## Eicosanoids in tumor-adjacent colon of Pirc rats given naproxen on top of high-dose TP-252

Male Pirc rats, an Apc-mutant model of familial adenomatous polyposis, received the high-dose TP-252 diet (a stabilized form of eicosapentaenoic acid, 3% EPA), with or without 200 ppm naproxen, for 20 weeks. Naproxen inhibits both cyclooxygenase isoforms. Oxylipins were measured in full-thickness normal-looking colon next to tumors, so the contrast shows what naproxen adds to EPA feeding.

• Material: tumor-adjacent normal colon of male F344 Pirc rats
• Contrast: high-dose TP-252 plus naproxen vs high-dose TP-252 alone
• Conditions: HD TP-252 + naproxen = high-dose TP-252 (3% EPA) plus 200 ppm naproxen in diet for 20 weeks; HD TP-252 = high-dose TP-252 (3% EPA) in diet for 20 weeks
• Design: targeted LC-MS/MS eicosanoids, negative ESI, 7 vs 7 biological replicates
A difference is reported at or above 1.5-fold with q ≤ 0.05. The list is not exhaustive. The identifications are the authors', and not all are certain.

Of 89 compounds tested, none was higher and 11 lower in “HD TP-252 + naproxen” than in “HD TP-252”.

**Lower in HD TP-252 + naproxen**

| molecule | fold | same direction in |
| --- | --- | --- |
| PGJ2 | 7-fold | 7/7 |
| Prostaglandin A2 | 5.7-fold | 7/7 |
| PGD2 | 5.4-fold | 7/7 |
| PGE1 | 5.2-fold | 6/6 |
| Bicyclo-PGE2 | 4.5-fold | 4/4 |
| 13,14-Dihydro-15-keto PGE2 | 3.6-fold | 7/7 |
| 13,14-Dihydro-15-keto PGD2 | 3.5-fold | 3/3 |
| 11(R)-HEDE | 3-fold | 7/7 |
| 13-HDoHE | 2.9-fold | 7/7 |
| 15-keto PGE2 | 2.7-fold | 7/7 |
| TXB3 | 2.4-fold | 7/7 |

Naproxen lowered cyclooxygenase products made from both arachidonic acid (PGD2, PGJ2, PGA2, bicyclo-PGE2 and PGE2 metabolites) and EPA (TXB3), along with PGE1 from dihomo-gamma-linolenic acid. 11(R)-HEDE and 13-HDoHE also fell; both can be formed by cyclooxygenase.